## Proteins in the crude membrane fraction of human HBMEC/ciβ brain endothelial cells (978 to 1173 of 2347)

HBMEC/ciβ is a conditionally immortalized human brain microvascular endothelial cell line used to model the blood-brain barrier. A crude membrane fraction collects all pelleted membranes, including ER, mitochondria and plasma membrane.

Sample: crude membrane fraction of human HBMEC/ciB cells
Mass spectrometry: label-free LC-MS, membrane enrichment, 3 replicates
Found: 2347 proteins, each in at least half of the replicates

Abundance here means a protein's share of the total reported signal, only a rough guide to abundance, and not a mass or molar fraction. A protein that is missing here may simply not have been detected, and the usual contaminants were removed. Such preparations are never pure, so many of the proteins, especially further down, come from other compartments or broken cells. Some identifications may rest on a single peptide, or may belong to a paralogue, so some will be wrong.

| Gene | Name | Abundance (ppm) | Usual location |
| --- | --- | --- | --- |
| ECH1 | Delta(3,5)-Delta(2,4)-dienoyl-CoA isomerase, mitochondrial | 110 | mitochondrion and peroxisome |
| RAB8A | Ras-related protein Rab-8A | 110 | cell membrane and Golgi |
| UBXN4 | UBX domain-containing protein 4 | 110 | endoplasmic reticulum and nucleus |
| TIMM9 | Mitochondrial import inner membrane translocase subunit Tim9 | 110 | mitochondrion |
| MTX1 | Metaxin-1 | 110 | membrane and mitochondrion |
| IGF2BP3 | Insulin-like growth factor 2 mRNA-binding protein 3 | 110 | nucleus and cytoplasm |
| DDAH2 | Putative hydrolase DDAH2 | 110 | cytoplasm and mitochondrion |
| RUVBL1 | RuvB-like 1 | 110 | nucleus and nucleoplasm |
| MMUT | Methylmalonyl-CoA mutase, mitochondrial | 110 | mitochondrion and cytoplasm |
| FAHD1 | Oxaloacetate tautomerase FAHD1, mitochondrial | 110 | mitochondrion and cytoplasm |
| GIMAP1 | GTPase IMAP family member 1 | 110 | endoplasmic reticulum and Golgi |
| PSMD12 | 26S proteasome non-ATPase regulatory subunit 12 | 110 |  |
| EIF2S2 | Eukaryotic translation initiation factor 2 subunit 2 | 110 | cytoplasm and cytosol |
| NACA | Nascent polypeptide-associated complex subunit alpha, muscle-specific form | 110 | cytoplasm and nucleus |
| SLC9A1 | Sodium/hydrogen exchanger 1 | 110 | cell membrane and basolateral cell membrane |
| ARCN1 | Coatomer subunit delta | 110 | cytoplasm and Golgi |
| RMDN3 | Regulator of microtubule dynamics protein 3 | 110 | mitochondrion and cytoplasm |
| OAS3 | 2'-5'-oligoadenylate synthase 3 | 110 | cytoplasm and nucleus |
| EFEMP1 | EGF-containing fibulin-like extracellular matrix protein 1 | 110 | secreted and extracellular space |
| PLD1 | Phospholipase D1 | 110 | cytoplasm and perinuclear region |
| PSME2 | Proteasome activator complex subunit 2 | 110 |  |
| MCFD2 | Multiple coagulation factor deficiency protein 2 | 110 | endoplasmic reticulum and Golgi |
| RASIP1 | Ras-interacting protein 1 | 110 | cytoplasm and perinuclear region |
| CAPN2 | Calpain-2 catalytic subunit | 110 | cytoplasm and cell membrane |
| FEN1 | Flap endonuclease 1 | 110 | nucleus and nucleolus |
| SEC24C | Protein transport protein Sec24C | 110 | cytoplasmic vesicle and copii-coated vesicle membrane |
| LAMTOR2 | Ragulator complex protein LAMTOR2 | 110 | late endosome membrane and lysosome |
| CLGN | Calmegin | 100 | endoplasmic reticulum |
| PTK7 | Inactive tyrosine-protein kinase 7 | 100 | membrane and cell junction |
| KPNA2 | Importin subunit alpha-1 | 100 | cytoplasm and nucleus |
| MINOS1-NBL1 | MICOS complex subunit MIC10 | 100 |  |
| HSDL1 | Inactive hydroxysteroid dehydrogenase-like protein 1 | 100 | mitochondrion |
| IFI35 | Interferon-induced 35 kDa protein | 100 | cytoplasm and nucleus |
| TIMM8A | Mitochondrial import inner membrane translocase subunit Tim8 A | 100 | mitochondrion |
| ERGIC1 | Endoplasmic reticulum-Golgi intermediate compartment protein 1 | 100 | endoplasmic reticulum and Golgi |
| HYAL2 | Hyaluronidase-2 | 100 | cell membrane |
| RPL23A | Large ribosomal subunit protein uL23 | 100 | cytoplasm and nucleus |
| ATP6V1G1 | V-type proton ATPase subunit G 1 | 100 | apical cell membrane |
| GYG1 | Glycogenin-1 | 100 | cytoplasm and nucleus |
| SH3BGRL3 | SH3 domain-binding glutamic acid-rich-like protein 3 | 100 | cytoplasm and cytosol |
| PPP1CA | Serine/threonine-protein phosphatase PP1-alpha catalytic subunit | 100 | cytoplasm and nucleus |
| BCL2L13 | Bcl-2-like protein 13 | 100 | mitochondrion and nucleus |
| DAG1 | Dystroglycan 1 | 100 | secreted and extracellular space |
| SSB | Lupus La protein | 100 | nucleus |
| PRAF2 | PRA1 family protein 2 | 100 | endosome membrane |
| CAPN5 | Calpain-5 | 100 |  |
| RECQL | ATP-dependent DNA helicase Q1 | 100 | nucleus |
| RRAGC | Ras-related GTP-binding protein C | 100 | cytoplasm and nucleus |
| CIRBP | Cold-inducible RNA-binding protein | 99 | nucleus and nucleoplasm |
| TMEM192 | Transmembrane protein 192 | 99 | lysosome and late endosome |
| PSMA1 | Proteasome subunit alpha type-1 | 99 | cytoplasm and nucleus |
| LRP1 | Prolow-density lipoprotein receptor-related protein 1 | 98 | cell membrane and membrane |
| GLMP | Glycosylated lysosomal membrane protein | 98 | lysosome |
| RAB8B | Ras-related protein Rab-8B | 98 | cell membrane and cytoplasmic vesicle |
| HMGCL | Hydroxymethylglutaryl-CoA lyase, mitochondrial | 98 | mitochondrion and peroxisome |
| MGST2 | Microsomal glutathione S-transferase 2 | 98 | endoplasmic reticulum and microsome membrane |
| ACSF2 | Medium-chain acyl-CoA ligase ACSF2, mitochondrial | 98 | mitochondrion |
| MESD | LRP chaperone MESD | 98 | endoplasmic reticulum |
| EMC7 | Endoplasmic reticulum membrane protein complex subunit 7 | 98 | endoplasmic reticulum |
| SCAMP4 | Secretory carrier-associated membrane protein 4 | 98 | membrane |
| NHERF1 | Na(+)/H(+) exchange regulatory cofactor NHE-RF1 | 98 | cytoplasm and apical cell membrane |
| FUBP1 | Far upstream element-binding protein 1 | 97 | nucleus |
| EMC8 | ER membrane protein complex subunit 8 | 97 | endoplasmic reticulum |
| PSMB5 | Proteasome subunit beta type-5 | 97 | cytoplasm and nucleus |
| NUDC | Nuclear migration protein nudC | 97 | cytoplasm and cytoskeleton |
| YARS2 | Tyrosine--tRNA ligase, mitochondrial | 97 | mitochondrion |
| CHCHD2 | Coiled-coil-helix-coiled-coil-helix domain-containing protein 2 | 97 | nucleus and mitochondrion |
| PSMD14 | 26S proteasome non-ATPase regulatory subunit 14 | 97 |  |
| G6PD | Glucose-6-phosphate 1-dehydrogenase | 97 | cytoplasm and cytosol |
| ZMPSTE24 | CAAX prenyl protease 1 homolog | 97 | endoplasmic reticulum and nucleus |
| ZW10 | Centromere/kinetochore protein zw10 homolog | 96 | cytoplasm and endoplasmic reticulum |
| RHOA | Transforming protein RhoA | 96 | cell membrane and cytoplasm |
| CDH2 | Cadherin-2 | 96 | cell membrane and sarcolemma |
| PSMC1 | 26S proteasome regulatory subunit 4 | 96 | cytoplasm and nucleus |
| VPS26A | Vacuolar protein sorting-associated protein 26A | 96 | cytoplasm and endosome membrane |
| ARPC5 | Actin-related protein 2/3 complex subunit 5 | 96 | cytoplasm and cytoskeleton |
| RPL39 | Large ribosomal subunit protein eL39 | 95 | cytoplasm |
| RPS15A | Small ribosomal subunit protein uS8 | 95 | cytoplasm and nucleus |
| XPO1 | Exportin-1 | 94 | cytoplasm and nucleus |
| PSMB6 | Proteasome subunit beta type-6 | 94 | cytoplasm and nucleus |
| MCU | Calcium uniporter protein, mitochondrial | 94 | mitochondrion |
| PSMD7 | 26S proteasome non-ATPase regulatory subunit 7 | 94 |  |
| PLBD2 | Putative phospholipase B-like 2 | 94 | lysosome |
| SOAT1 | Sterol O-acyltransferase 1 | 94 | endoplasmic reticulum |
| GPAA1 | GPI-anchor transamidase component GPAA1 | 93 | endoplasmic reticulum |
| CD82 | CD82 antigen | 93 | cell membrane and cytoplasmic vesicle |
| ATAD1 | Outer mitochondrial transmembrane helix translocase | 92 | mitochondrion and peroxisome |
| VPS45 | Vacuolar protein sorting-associated protein 45 | 92 | Golgi and endosome membrane |
| TMED5 | Transmembrane emp24 domain-containing protein 5 | 92 | endoplasmic reticulum and Golgi |
| NDUFB11 | NADH dehydrogenase [ubiquinone] 1 beta subcomplex subunit 11, mitochondrial | 92 | mitochondrion |
| VAMP5 | Vesicle-associated membrane protein 5 | 92 | cell membrane and endomembrane system |
| ETHE1 | Persulfide dioxygenase ETHE1, mitochondrial | 92 | cytoplasm and nucleus |
| APOL2 | Apolipoprotein L2 | 92 | cytoplasm |
| SRSF1 | Serine/arginine-rich splicing factor 1 | 92 | cytoplasm and nucleus |
| SUMO2 | Small ubiquitin-related modifier 2 | 91 | nucleus and pml body |
| SNRPD2 | Small nuclear ribonucleoprotein Sm D2 | 91 | cytoplasm and cytosol |
| H3-3A | Histone H3.3 | 91 | nucleus and chromosome |
| EEF1E1 | Eukaryotic translation elongation factor 1 epsilon-1 | 90 | cytoplasm and cytosol |
| YARS1 | Tyrosine--tRNA ligase, cytoplasmic | 90 | cytoplasm and nucleus |
| RHOC | Rho-related GTP-binding protein RhoC | 90 | cell membrane and cleavage furrow |
| KARS1 | Lysine--tRNA ligase | 90 | cytoplasm and cytosol |
| GOLT1B | Vesicle transport protein GOT1B | 90 | Golgi |
| PTDSS1 | Phosphatidylserine synthase 1 | 90 | endoplasmic reticulum |
| ATPAF2 | ATP synthase mitochondrial F1 complex assembly factor 2 | 90 | mitochondrion |
| HTRA2 | Serine protease HTRA2, mitochondrial | 89 | mitochondrion and endoplasmic reticulum |
| MRPL23 | Large ribosomal subunit protein uL23m | 89 | mitochondrion |
| CLPTM1L | Lipid scramblase CLPTM1L | 89 | endoplasmic reticulum |
| WFS1 | Wolframin | 89 | endoplasmic reticulum and cytoplasmic vesicle |
| GPX1 | Glutathione peroxidase 1 | 89 | cytoplasm and mitochondrion |
| RTRAF | RNA transcription, translation and transport factor protein | 88 | nucleus and cytoplasm |
| CLPP | ATP-dependent Clp protease proteolytic subunit, mitochondrial | 88 | mitochondrion |
| PSMD1 | 26S proteasome non-ATPase regulatory subunit 1 | 88 |  |
| DHRS1 | Dehydrogenase/reductase SDR family member 1 | 88 | endoplasmic reticulum |
| TMEM106B | Transmembrane protein 106B | 88 | late endosome membrane and lysosome |
| SKP1 | S-phase kinase-associated protein 1 | 87 |  |
| AIMP2 | Aminoacyl tRNA synthase complex-interacting multifunctional protein 2 | 87 | cytoplasm and cytosol |
| FKBP8 | Peptidyl-prolyl cis-trans isomerase FKBP8 | 87 | mitochondrion |
| NAMPT | Nicotinamide phosphoribosyltransferase | 87 | nucleus and cytoplasm |
| ASAH1 | Acid ceramidase | 87 | lysosome and secreted |
| YIF1B | Protein YIF1B | 87 | endoplasmic reticulum and Golgi |
| PLAUR | Urokinase plasminogen activator surface receptor | 87 | cell membrane and cell projection |
| VMA21 | Vacuolar ATPase assembly integral membrane protein VMA21 | 86 | endoplasmic reticulum and cytoplasmic vesicle |
| RAC2 | Ras-related C3 botulinum toxin substrate 2 | 86 | cytoplasm |
| CERS2 | Ceramide synthase 2 | 86 | endoplasmic reticulum |
| ARPC3 | Actin-related protein 2/3 complex subunit 3 | 86 | cytoplasm and cytoskeleton |
| MTHFD1 | C-1-tetrahydrofolate synthase, cytoplasmic | 86 | cytoplasm |
| OSBPL8 | Oxysterol-binding protein-related protein 8 | 85 | endoplasmic reticulum and nucleus |
| ALDH7A1 | Alpha-aminoadipic semialdehyde dehydrogenase | 85 | cytoplasm and cytosol |
| TMX2 | Thioredoxin-related transmembrane protein 2 | 85 | endoplasmic reticulum and mitochondrion |
| CDK5RAP3 | CDK5 regulatory subunit-associated protein 3 | 85 | endoplasmic reticulum and cytoplasm |
| KDSR | 3-ketodihydrosphingosine reductase | 85 | endoplasmic reticulum |
| CRTAP | Cartilage-associated protein | 84 | secreted and extracellular space |
| RAB5B | Ras-related protein Rab-5B | 84 | cell membrane and early endosome membrane |
| ADPGK | ADP-dependent glucokinase | 84 | secreted |
| KHDRBS1 | KH domain-containing, RNA-binding, signal transduction-associated protein 1 | 83 | nucleus and cytoplasm |
| FUNDC2 | FUN14 domain-containing protein 2 | 82 | mitochondrion and nucleus |
| RTCB | RNA-splicing ligase RtcB homolog | 82 | nucleus and cytoplasm |
| HNRNPL | Heterogeneous nuclear ribonucleoprotein L | 81 | nucleus and nucleoplasm |
| MRPL44 | Large ribosomal subunit protein mL44 | 81 | mitochondrion |
| NAPG | Gamma-soluble NSF attachment protein | 81 | membrane and Golgi |
| TBL2 | Transducin beta-like protein 2 | 81 |  |
| FARSB | Phenylalanine--tRNA ligase beta subunit | 81 | cytoplasm |
| EFNB1 | Ephrin-B1 | 81 | cell membrane and membrane raft |
| RPL36A-HNRNPH2 | RPL36A-HNRNPH2 readthrough | 81 |  |
| WASF2 | Actin-binding protein WASF2 | 81 | cytoplasm and cytoskeleton |
| LSS | Lanosterol synthase | 81 | endoplasmic reticulum |
| MTX2 | Metaxin-2 | 81 | mitochondrion |
| PPP2CA | Serine/threonine-protein phosphatase 2A catalytic subunit alpha isoform | 80 | cytoplasm and nucleus |
| NBAS | NBAS subunit of NRZ tethering complex | 79 | cytoplasm and endoplasmic reticulum |
| MXRA7 | Matrix-remodeling-associated protein 7 | 79 | membrane |
| PEX11B | Peroxisomal membrane protein 11B | 79 | peroxisome |
| SCRIB | Protein scribble homolog | 79 | cell membrane and cell junction |
| LIMA1 | LIM domain and actin-binding protein 1 | 79 | cytoplasm and cell junction |
| TMEM70 | Transmembrane protein 70, mitochondrial | 79 | mitochondrion |
| CMC1 | COX assembly mitochondrial protein homolog | 79 | mitochondrion |
| DHRS7 | Dehydrogenase/reductase SDR family member 7 | 79 | endoplasmic reticulum |
| TARS1 | Threonine--tRNA ligase 1, cytoplasmic | 79 | cytoplasm |
| PSMC3 | 26S proteasome regulatory subunit 6A | 78 | cytoplasm and nucleus |
| GRSF1 | G-rich sequence factor 1 | 78 | mitochondrion and cytoplasm |
| APOOL | MICOS complex subunit MIC27 | 78 | mitochondrion |
| RALB | Ras-related protein Ral-B | 78 | cell membrane and midbody |
| SNX3 | Sorting nexin-3 | 77 | early endosome and cytoplasmic vesicle |
| MRPS28 | Small ribosomal subunit protein bS1m | 77 | mitochondrion |
| ACOT1 | Acyl-coenzyme A thioesterase 1 | 77 | cytoplasm and cytosol |
| DHRS4 | Dehydrogenase/reductase SDR family member 4 | 77 | peroxisome and nucleus |
| TMOD3 | Tropomodulin-3 | 77 | cytoplasm and cytoskeleton |
| FTH1 | Ferritin heavy chain | 77 | cytoplasm and lysosome |
| GALNT7 | N-acetylgalactosaminyltransferase 7 | 77 | Golgi |
| MRPL46 | Large ribosomal subunit protein mL46 | 77 | mitochondrion |
| KRT7 | Keratin, type II cytoskeletal 7 | 77 | cytoplasm |
| LAMA4 | Laminin subunit alpha-4 | 76 | secreted and extracellular space |
| CLTB | Clathrin light chain B | 76 | cytoplasmic vesicle membrane and membrane |
| MRPS34 | Small ribosomal subunit protein mS34 | 76 | mitochondrion |
| PYCR2 | Pyrroline-5-carboxylate reductase 2 | 76 | cytoplasm and mitochondrion |
| ATP13A1 | Endoplasmic reticulum transmembrane helix translocase | 75 | endoplasmic reticulum |
| SELENOF | Selenoprotein F | 75 | endoplasmic reticulum |
| MAIP1 | m-AAA protease-interacting protein 1, mitochondrial | 75 | mitochondrion |
| TPM1 | Tropomyosin alpha-1 chain | 75 | cytoplasm and cytoskeleton |
| PRRC1 | Protein PRRC1 | 75 | Golgi and cytoplasm |
| CLPX | ATP-dependent clpX-like chaperone, mitochondrial | 75 | mitochondrion |
| ALDH3A2 | Aldehyde dehydrogenase family 3 member A2 | 75 | microsome membrane and endoplasmic reticulum |
| PFN2 | Profilin-2 | 75 | cytoplasm and cytoskeleton |
| HNRNPAB | Heterogeneous nuclear ribonucleoprotein A/B | 75 | nucleus and cytoplasm |
| TALDO1 | Transaldolase | 74 | nucleus and cytoplasm |
| ALG1 | Chitobiosyldiphosphodolichol beta-mannosyltransferase | 74 | endoplasmic reticulum |
| PALM2AKAP2 | PALM2-AKAP2 fusion protein | 74 | apical cell membrane |
| FUS | RNA-binding protein FUS | 74 | nucleus |
| SGSH | N-sulphoglucosamine sulphohydrolase | 74 | lysosome |
| RAB12 | Ras-related protein Rab-12 | 74 | recycling endosome membrane and lysosome |
| DNAJC3 | DnaJ homolog subfamily C member 3 | 74 | endoplasmic reticulum |
| SLC12A4 | Solute carrier family 12 member 4 | 74 | cell membrane |
| PPP1CC | Serine/threonine-protein phosphatase PP1-gamma catalytic subunit | 74 | cytoplasm and nucleus |
| SLC25A4 | ADP/ATP translocase 1 | 74 | mitochondrion and membrane |
| H2BC14 | Histone H2B type 1-M | 74 | nucleus and chromosome |
| SRP14 | Signal recognition particle 14 kDa protein | 73 | cytoplasm |
| PIEZO1 | Piezo-type mechanosensitive ion channel component 1 | 73 | endoplasmic reticulum and cell membrane |